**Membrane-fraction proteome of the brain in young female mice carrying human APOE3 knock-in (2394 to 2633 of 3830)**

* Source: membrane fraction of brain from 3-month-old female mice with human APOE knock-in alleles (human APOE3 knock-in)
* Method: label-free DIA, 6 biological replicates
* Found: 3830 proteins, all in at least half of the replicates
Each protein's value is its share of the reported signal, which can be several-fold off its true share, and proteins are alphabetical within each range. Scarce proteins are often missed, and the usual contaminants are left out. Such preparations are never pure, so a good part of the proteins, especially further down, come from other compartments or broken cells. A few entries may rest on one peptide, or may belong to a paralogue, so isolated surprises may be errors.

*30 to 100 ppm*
* Abce1
* Abl2
* Ablim3
* Acbd3
* Acsf3
* Acsl4
* Adgrb3
* Adissp
* Adss1
* Adss2
* Ago2
* Akap12
* Akr1b8
* Ankib1
* Ap1s1
* Apbb1
* Apex1
* Appl2
* Arc
* Arcn1
* Arhgap21
* Arl1
* Asb6
* Atxn10
* Bcam
* Bckdha
* Bcl2l1
* Blvra
* Brinp2
* Cacna1b
* Cacng8
* Cacybp
* Cadps2
* Camkk2
* Capn2
* Cav1
* Cbarp
* Cc2d1a
* Ccar2
* Ccdc127
* Ccdc51
* Cd38
* Cdc5l
* Celf1
* Cep170
* Chid1
* Chmp5
* Ciapin1
* Clstn1
* Cmpk2
* Cnpy2
* Cope
* Coq8a
* Cpm
* Cpne2
* Cpne3
* Cpne7
* Cryzl1
* Csde1
* Csnk1e
* Cul1
* Cyria
* Dab2ip
* Ddah2
* Dgkg
* Dhcr7
* Dmwd
* Dock9
* Echdc1
* Ecsit
* Efnb2
* Efr3a
* Ehd2
* Eif3d
* Eif3e
* Eif5b
* Emc2
* Emc4
* Enah
* Ensa
* Epb41
* Eps15
* Eps8
* Exoc1
* Exoc4
* Fahd1
* Fbll1
* Fbln5
* Fdxr
* Fgf1
* Fibp
* Fkbp1b
* Flnb
* Fn3k
* Ftl1
* Glipr2
* Gls2
* Gnb2
* Golt1b
* Gpr37l1
* Gripap1
* Grm4
* Habp4
* Hcn4
* Huwe1
* Icmt
* Ide
* Irgm1
* Itfg1
* Itm2b
* Itm2c
* Kcnj4
* Kif5a
* Klc2
* Lars1
* Lgalsl
* Limch1
* Lnpep
* Lpgat1
* Lrrtm1
* Lta4h
* Lyrm4
* Map3k5
* Mark4
* Mars1
* Mat2a
* Mat2b
* Mecr
* Micu1
* Mrpl21
* Mrpl46
* Mrpl55
* Mrps27
* Mrps28
* Mrs2
* Msi2
* Msrb2
* Mtor
* Naa15
* Nlgn1
* Nploc4
* Ntng1
* Ntrk2
* Ntrk3
* Nucb1
* Oxsr1
* Pabpn1
* Pacsin3
* Pak5
* Pdcd5
* Pde4d
* Pdxdc1
* Phaf1
* Pip4k2a
* Pitpnm3
* Plch2
* Plscr3
* Pmpca
* Ppp2r5a
* Ppp2r5b
* Ppp5c
* Prkci
* Prpf6
* Prps2
* Psap
* Psmb3
* Psmb6
* Psmd12
* Psmd5
* Psmd7
* Ptcd3
* Ptk2
* Ptprf
* Rab24
* Rab3gap1
* Rab9b
* Rabl6
* Ralgapb
* Rars1
* Rasgrf2
* Rin1
* Rsu1
* Rtn4ip1
* S100a1
* S100a16
* Scn4b
* Sco1
* Sdc3
* Serpine2
* Serpinh1
* Sez6l2
* Sf3a3
* Sgtb
* Shisa6
* Slc18a2
* Slc23a2
* Slc4a3
* Slmap
* Smc1a
* Smdt1
* Snrnp40
* Speg
* Spg7
* Srm
* Strap
* Strip2
* Surf1
* Sv2c
* Taok2
* Tapt1
* Tbc1d9b
* Tbrg4
* Tesc
* Timm8a2
* Tm9sf4
* Tmem160
* Tmem38a
* Tmod3
* Tomm20
* Trpv2
* Tsg101
* Ttc19
* Tusc3
* Txndc5
* Txnrd1
* Ubp1
* Ubtf
* Uchl3
* Uso1
* Usp39
* Vcam1
* Vps39
* Vta1
* Wasl
* Wdr5
* Wipi2
* Ybx1
* Yme1l1
* Ythdf2
* Znf326